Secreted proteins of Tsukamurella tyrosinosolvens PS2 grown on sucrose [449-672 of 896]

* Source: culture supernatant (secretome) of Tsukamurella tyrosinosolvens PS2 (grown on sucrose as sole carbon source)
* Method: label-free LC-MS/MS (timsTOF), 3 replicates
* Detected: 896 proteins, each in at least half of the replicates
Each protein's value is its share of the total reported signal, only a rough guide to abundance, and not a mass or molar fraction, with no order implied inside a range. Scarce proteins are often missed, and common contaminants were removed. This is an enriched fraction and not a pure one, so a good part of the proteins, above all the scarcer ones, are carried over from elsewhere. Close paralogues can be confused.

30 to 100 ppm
* WP_003938093.1 – WP_003938093.1 MULTISPECIES: 30S ribosomal protein S10
* WP_013126270.1 – WP_013126270.1 MULTISPECIES: RNA-binding protein
* WP_013128002.1 – WP_013128002.1 MULTISPECIES: 50S ribosomal protein L5
* WP_019203499.1 – WP_019203499.1 MULTISPECIES: 50S ribosomal protein L19
* WP_068520586.1 – WP_068520586.1 nitroreductase/quinone reductase family protein
* WP_068520597.1 – WP_068520597.1 glutathione S-transferase C-terminal domain-containing protein
* WP_068520640.1 – WP_068520640.1 KasA/KasB family beta-ketoacyl-ACP synthase
* WP_068520642.1 – WP_068520642.1 hypothetical protein
* WP_068520664.1 – WP_068520664.1 hypothetical protein
* WP_068520712.1 – WP_068520712.1 Fe-S cluster assembly ATPase SufC
* WP_068520774.1 – WP_068520774.1 type I glyceraldehyde-3-phosphate dehydrogenase
* WP_068520860.1 – WP_068520860.1 MULTISPECIES: integration host factor, actinobacterial type
* WP_068520875.1 – WP_068520875.1 aspartate carbamoyltransferase catalytic subunit
* WP_068520880.1 – WP_068520880.1 transcription antitermination factor NusB
* WP_068520882.1 – WP_068520882.1 elongation factor P
* WP_068520886.1 – WP_068520886.1 YceI family protein
* WP_068520947.1 – WP_068520947.1 DivIVA domain-containing protein
* WP_068521070.1 – WP_068521070.1 iron-sulfur cluster assembly accessory protein
* WP_068521147.1 – WP_068521147.1 FKBP-type peptidyl-prolyl cis-trans isomerase
* WP_068521151.1 – WP_068521151.1 endonuclease/exonuclease/phosphatase family protein
* WP_068521156.1 – WP_068521156.1 type I glutamate--ammonia ligase
* WP_068521297.1 – WP_068521297.1 SIMPL domain-containing protein
* WP_068521420.1 – WP_068521420.1 DUF3515 domain-containing protein
* WP_068521511.13-isopropylmalatedehydroge – WP_068521511.1 3-isopropylmalate dehydrogenase
* WP_068521513.1 – WP_068521513.1 phosphoglycerate dehydrogenase
* WP_068521551.1 – WP_068521551.1 Asp-tRNA(Asn)/Glu-tRNA(Gln) amidotransferase subunit GatB
* WP_068521620.1 – WP_068521620.1 urocanate hydratase
* WP_068521710.1 – WP_068521710.1 FAD-dependent oxidoreductase
* WP_068521834.1 – WP_068521834.1 MCE family protein
* WP_068521845.1 – WP_068521845.1 class 1b ribonucleoside-diphosphate reductase subunit alpha
* WP_068521849.1 – WP_068521849.1 glutaredoxin-like protein NrdH
* WP_068521898.1 – WP_068521898.1 SRPBCC domain-containing protein
* WP_068521924.1 – WP_068521924.1 phosphoglucomutase (alpha-D-glucose-1,6-bisphosphate-dependent)
* WP_068522112.1 – WP_068522112.1 DUF3107 domain-containing protein
* WP_068522145.1 – WP_068522145.1 NAD-dependent succinate-semialdehyde dehydrogenase
* WP_068522171.1 – WP_068522171.1 peptide-methionine (S)-S-oxide reductase MsrA
* WP_068522320.1 – WP_068522320.1 MULTISPECIES: NDMA-dependent methanol dehydrogenase
* WP_068522361.1 – WP_068522361.1 ATP-dependent 6-phosphofructokinase
* WP_068522400.1 – WP_068522400.1 adenosine deaminase
* WP_068522468.1 – WP_068522468.1 pyruvate carboxylase
* WP_068522586.1 – WP_068522586.1 30S ribosomal protein S9
* WP_068522588.1 – WP_068522588.1 50S ribosomal protein L13
* WP_068522637.1 – WP_068522637.1 30S ribosomal protein S4
* WP_068522639.1 – WP_068522639.1 MULTISPECIES: 30S ribosomal protein S13
* WP_068522652.1 – WP_068522652.1 30S ribosomal protein S8
* WP_068522654.1 – WP_068522654.1 OsmC family protein
* WP_068522658.1 – WP_068522658.1 MULTISPECIES: 50S ribosomal protein L24
* WP_068522670.1 – WP_068522670.1 MULTISPECIES: 30S ribosomal protein S19
* WP_068522672.1 – WP_068522672.1 MULTISPECIES: 50S ribosomal protein L23
* WP_068522673.1 – WP_068522673.1 MULTISPECIES: 50S ribosomal protein L4
* WP_068522685.1 – WP_068522685.1 alcohol dehydrogenase catalytic domain-containing protein
* WP_068522690.1 – WP_068522690.1 elongation factor G
* WP_068522738.1 – WP_068522738.1 alpha/beta fold hydrolase
* WP_068522749.1 – WP_068522749.1 FABP family protein
* WP_068522759.1 – WP_068522759.1 hypothetical protein
* WP_068522778.1 – WP_068522778.1 lipocalin family protein
* WP_068522812.1 – WP_068522812.1 MBL fold metallo-hydrolase
* WP_068522815.1 – WP_068522815.1 glutathione peroxidase
* WP_068522820.1 – WP_068522820.1 phosphoribosylaminoimidazolesuccinocarboxamide synthase
* WP_068522826.1 – WP_068522826.1 response regulator transcription factor
* WP_068522828.1 – WP_068522828.1 pirin family protein
* WP_068522845.1 – WP_068522845.1 DUF2505 domain-containing protein
* WP_068522852.1 – WP_068522852.1 hypothetical protein
* WP_068522859.13-hydroxybutyryl-CoAdehydr – WP_068522859.1 3-hydroxybutyryl-CoA dehydrogenase
* WP_068522876.1 – WP_068522876.1 ABC transporter ATP-binding protein
* WP_068522878.1 – WP_068522878.1 isochorismate synthase
* WP_068522884.1 – WP_068522884.1 siderophore-interacting protein
* WP_068522903.1 – WP_068522903.1 phosphatidylserine decarboxylase
* WP_068522906.1 – WP_068522906.1 hypothetical protein
* WP_068522951.1 – WP_068522951.1 acetate kinase
* WP_068522953.1 – WP_068522953.1 glucose-6-phosphate dehydrogenase (coenzyme-F420)
* WP_068523079.1 – WP_068523079.1 ABC transporter ATP-binding protein
* WP_068523165.1 – WP_068523165.1 chorismate synthase
* WP_068523295.1 – WP_068523295.1 methionyl-tRNA formyltransferase
* WP_068523339.1 – WP_068523339.1 glycerophosphodiester phosphodiesterase
* WP_068523354.1 – WP_068523354.1 purine-nucleoside phosphorylase
* WP_068523364.1 – WP_068523364.1 UDP-galactopyranose mutase
* WP_068523390.1 – WP_068523390.1 VOC family protein
* WP_068523400.1 – WP_068523400.1 NAD(P)H-binding protein
* WP_068523444.1 – WP_068523444.1 acetyl-CoA C-acetyltransferase
* WP_068523447.1 – WP_068523447.1 M13-type metalloendopeptidase
* WP_068523458.1 – WP_068523458.1 ribonuclease
* WP_068523467.1 – WP_068523467.1 MMPL family transporter
* WP_068523510.1 – WP_068523510.1 glycoside hydrolase family 3 N-terminal domain-containing protein
* WP_068523515.1 – WP_068523515.1 acetyl-CoA C-acetyltransferase
* WP_068523538.1 – WP_068523538.1 pyridoxal phosphate-dependent aminotransferase
* WP_068523557.1 – WP_068523557.1 MULTISPECIES: SRPBCC domain-containing protein
* WP_068523677.1 – WP_068523677.1 ATP-dependent Clp protease ATP-binding subunit
* WP_068523688.1 – WP_068523688.1 antibiotic biosynthesis monooxygenase
* WP_068523796.1 – WP_068523796.1 phosphoglyceromutase
* WP_068523801.1 – WP_068523801.1 MULTISPECIES: response regulator transcription factor
* WP_068523810.1 – WP_068523810.1 thioesterase family protein
* WP_068523897.1 – WP_068523897.1 DUF3349 domain-containing protein
* WP_068524062.1 – WP_068524062.1 MULTISPECIES: PTS glucose/sucrose transporter subunit IIB
* WP_068524139.1 – WP_068524139.1 hypothetical protein
* WP_068524218.1 – WP_068524218.1 SRPBCC domain-containing protein
* WP_068524231.1 – WP_068524231.1 response regulator transcription factor
* WP_068524310.1 – WP_068524310.1 SHOCT domain-containing protein
* WP_068524415.1 – WP_068524415.1 mycothiol conjugate amidase Mca
* WP_068524430.1 – WP_068524430.1 serine hydroxymethyltransferase
* WP_068524443.1 – WP_068524443.1 class II fructose-bisphosphatase
* WP_068524464.1 – WP_068524464.1 hypothetical protein
* WP_068524521.1 – WP_068524521.1 CoA-acylating methylmalonate-semialdehyde dehydrogenase
* WP_068524593.1 – WP_068524593.1 hypothetical protein
* WP_068524610.1 – WP_068524610.1 alpha-amylase family glycosyl hydrolase
* WP_068524625.1 – WP_068524625.1 SRPBCC family protein
* WP_068524648.1 – WP_068524648.1 MlaD family protein
* WP_068524659.1 – WP_068524659.1 F0F1 ATP synthase subunit gamma
* WP_068524679.1 – WP_068524679.1 YhgE/Pip domain-containing protein
* WP_068524689.1 – WP_068524689.1 rhodanese-like domain-containing protein
* WP_068524793.1 – WP_068524793.1 valine--tRNA ligase
* WP_068524796.1 – WP_068524796.1 MULTISPECIES: nucleoside-diphosphate kinase
* WP_068524798.1 – WP_068524798.1 MULTISPECIES: 50S ribosomal protein L21
* WP_068524822.1 – WP_068524822.1 pantetheine-phosphate adenylyltransferase
* WP_068524844.1 – WP_068524844.1 NADP-dependent phosphogluconate dehydrogenase
* WP_068524865.1 – WP_068524865.1 ABC transporter substrate-binding protein
* WP_068524884.1 – WP_068524884.1 30S ribosomal protein S16
* WP_068524936.1 – WP_068524936.1 MULTISPECIES: flavodoxin-dependent (E)-4-hydroxy-3-methylbut-2-enyl-diphosphate synthase
* WP_068524977.1 – WP_068524977.1 citrate/2-methylcitrate synthase
* WP_068524979.1 – WP_068524979.1 iron-siderophore ABC transporter substrate-binding protein
* WP_068524987.1 – WP_068524987.1 polyribonucleotide nucleotidyltransferase
* WP_068525007.14-hydroxy-tetrahydrodipico – WP_068525007.1 4-hydroxy-tetrahydrodipicolinate synthase
* WP_068525047.1 – WP_068525047.1 carboxymuconolactone decarboxylase family protein
* WP_068525048.1 – WP_068525048.1 peroxiredoxin
* WP_068525050.1 – WP_068525050.1 isochorismatase family cysteine hydrolase
* WP_068525080.13-oxoacyl-ACPreductaseFabG – WP_068525080.1 3-oxoacyl-ACP reductase FabG
* WP_068525097.1 – WP_068525097.1 RNA polymerase sigma factor
* WP_068525277.1 – WP_068525277.1 endolytic transglycosylase MltG
* WP_068525363.1 – WP_068525363.1 carboxylating nicotinate-nucleotide diphosphorylase
* WP_068525383.1 – WP_068525383.1 imidazoleglycerol-phosphate dehydratase HisB
* WP_068525597.1 – WP_068525597.1 hypothetical protein
* WP_068525617.1 – WP_068525617.1 hypothetical protein
* WP_068525674.1 – WP_068525674.1 hypothetical protein
* WP_068525788.1 – WP_068525788.1 ABC transporter substrate-binding protein
* WP_068525837.1 – WP_068525837.1 isocitrate lyase/phosphoenolpyruvate mutase family protein
* WP_068525841.1 – WP_068525841.1 TetR/AcrR family transcriptional regulator
* WP_068525949.1 – WP_068525949.1 GatB/YqeY domain-containing protein
* WP_068526013.1 – WP_068526013.1 aminotransferase class I/II-fold pyridoxal phosphate-dependent enzyme
* WP_068526119.1 – WP_068526119.1 type II 3-dehydroquinate dehydratase
* WP_068526154.1 – WP_068526154.1 hypothetical protein
* WP_068526194.1 – WP_068526194.1 acetyl-CoA C-acetyltransferase
* WP_068526205.1 – WP_068526205.1 inositol-3-phosphate synthase
* WP_068526243.1 – WP_068526243.1 hypothetical protein
* WP_068526259.1 – WP_068526259.1 phosphogluconate dehydrogenase (NAD(+)-dependent, decarboxylating)
* WP_068526285.1 – WP_068526285.1 C40 family peptidase
* WP_068526321.1 – WP_068526321.1 acetyl-CoA C-acetyltransferase
* WP_068526358.1 – WP_068526358.1 MULTISPECIES: ribonuclease PH
* WP_068526456.1 – WP_068526456.1 aminopeptidase N
* WP_068526457.1 – WP_068526457.1 DsbA family protein
* WP_068526459.1 – WP_068526459.1 ribose-5-phosphate isomerase
* WP_068526481.1 – WP_068526481.1 hypothetical protein
* WP_068526510.1 – WP_068526510.1 crotonase/enoyl-CoA hydratase family protein
* WP_068526621.1 – WP_068526621.1 DUF937 domain-containing protein
* WP_068626520.1 – WP_068626520.1 hypothetical protein
* WP_068627341.1 – WP_068627341.1 MULTISPECIES: WXG100 family type VII secretion target
* WP_074850450.1 – WP_074850450.1 nicotinate phosphoribosyltransferase
* WP_074850709.1 – WP_074850709.1 SRPBCC family protein
* WP_082791253.1 – WP_082791253.1 TetR/AcrR family transcriptional regulator
* WP_082791369.1 – WP_082791369.1 acyl-ACP desaturase
* WP_082791466.1 – WP_082791466.1 MULTISPECIES: metal-dependent transcriptional regulator
* WP_082809205.1
* WP_082809373.1 – WP_082809373.1 inositol monophosphatase family protein
* WP_082809594.1 – WP_082809594.1 protein kinase
* WP_102101181.1 – WP_102101181.1 MarR family transcriptional regulator
* WP_141660944.1 – WP_141660944.1 WXG100 family type VII secretion target
* WP_141661004.1 – WP_141661004.1 alpha/beta hydrolase
* WP_141661091.1 – WP_141661091.1 hypothetical protein
* WP_141661100.1
* WP_141661105.1 – WP_141661105.1 hypothetical protein
* WP_176705626.1 – WP_176705626.1 PA14 domain-containing protein
* WP_193842593.1 – WP_193842593.1 bifunctional methylenetetrahydrofolate dehydrogenase/methenyltetrahydrofolate cyclohydrolase
* WP_225535770.1 – WP_225535770.1 glyceraldehyde-3-phosphate dehydrogenase
* WP_225535816.1 – WP_225535816.1 sulfate ABC transporter substrate-binding protein
* WP_225535852.1 – WP_225535852.1 long-chain fatty acid--CoA ligase
* WP_225535895.1 – WP_225535895.1 iron uptake transporter deferrochelatase/peroxidase subunit
* WP_225536096.1 – WP_225536096.1 putative glycolipid-binding domain-containing protein
* WP_231884513.1 – WP_231884513.1 DUF488 family protein
* WP_308044361.1 – WP_308044361.1 tetratricopeptide repeat protein

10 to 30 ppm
* WP_013127475.1 – WP_013127475.1 MULTISPECIES: acetolactate synthase small subunit
* WP_019201630.1 – WP_019201630.1 MULTISPECIES: multicopper oxidase family protein
* WP_068520470.1 – WP_068520470.1 MULTISPECIES: 50S ribosomal protein L20
* WP_068520831.1 – WP_068520831.1 methionyl-tRNA formyltransferase
* WP_068520867.1 – WP_068520867.1 orotidine-5-phosphate decarboxylase
* WP_068522133.1 – WP_068522133.1 sigma-70 family RNA polymerase sigma factor
* WP_068522408.1 – WP_068522408.1 cytidine deaminase
* WP_068522512.1 – WP_068522512.1 glutamine-hydrolyzing GMP synthase
* WP_068522638.1 – WP_068522638.1 MULTISPECIES: 30S ribosomal protein S11
* WP_068522651.1 – WP_068522651.1 50S ribosomal protein L6
* WP_068522692.1 – WP_068522692.1 MULTISPECIES: 30S ribosomal protein S12
* WP_068522727.1 – WP_068522727.1 MULTISPECIES: phosphate signaling complex protein PhoU
* WP_068522763.1 – WP_068522763.1 MOSC domain-containing protein
* WP_068522946.1 – WP_068522946.1 ABC transporter ATP-binding protein
* WP_068523178.1 – WP_068523178.1 Rv2175c family DNA-binding protein
* WP_068523340.1 – WP_068523340.1 DUF5926 family protein
* WP_068523375.1 – WP_068523375.1 agmatine deiminase family protein
* WP_068523529.1 – WP_068523529.1 SDR family oxidoreductase
* WP_068523532.1 – WP_068523532.1 hypothetical protein
* WP_068523600.1 – WP_068523600.1 hypothetical protein
* WP_068523674.1 – WP_068523674.1 lysine--tRNA ligase
* WP_068523919.11 – WP_068523919.1 1,4-dihydroxy-2-naphthoyl-CoA synthase
* WP_068523934.1 – WP_068523934.1 saccharopine dehydrogenase NADP-binding domain-containing protein
* WP_068524164.1 – WP_068524164.1 ribonuclease HI
* WP_068524300.1 – WP_068524300.1 AAA family ATPase
* WP_068524573.1 – WP_068524573.1 TIGR00730 family Rossman fold protein
* WP_068524855.1 – WP_068524855.1 MULTISPECIES: DUF1490 family protein
* WP_068524939.1 – WP_068524939.1 agmatine deiminase family protein
* WP_068524951.1 – WP_068524951.1 VWA domain-containing protein
* WP_068525111.1 – WP_068525111.1 hydrogen peroxide-dependent heme synthase
* WP_068525275.1 – WP_068525275.1 alanine--tRNA ligase
* WP_068525628.1 – WP_068525628.1 proteasome ATPase
* WP_068525660.1 – WP_068525660.1 beta-ketoacyl-ACP synthase 3
* WP_068525753.1 – WP_068525753.1 flavodoxin domain-containing protein
* WP_068525773.1 – WP_068525773.1 hypothetical protein
* WP_068526144.1 – WP_068526144.1 hypothetical protein
* WP_068526333.11 – WP_068526333.1 1,4-alpha-glucan branching protein GlgB
* WP_068526462.1 – WP_068526462.1 MULTISPECIES: DUF3618 domain-containing protein
* WP_068526486.1 – WP_068526486.1 methylmalonyl-CoA epimerase
* WP_068526567.1 – WP_068526567.1 SDR family NAD(P)-dependent oxidoreductase
* WP_068526574.1 – WP_068526574.1 primary-amine oxidase
* WP_068626399.1 – WP_068626399.1 UPF0182 family protein
* WP_082809376.1 – WP_082809376.1 RDD family protein
* WP_082809583.1 – WP_082809583.1 hypothetical protein
* WP_139286037.1 – WP_139286037.1 NTF2-like N-terminal transpeptidase domain-containing protein
* WP_231884494.1 – WP_231884494.1 hypothetical protein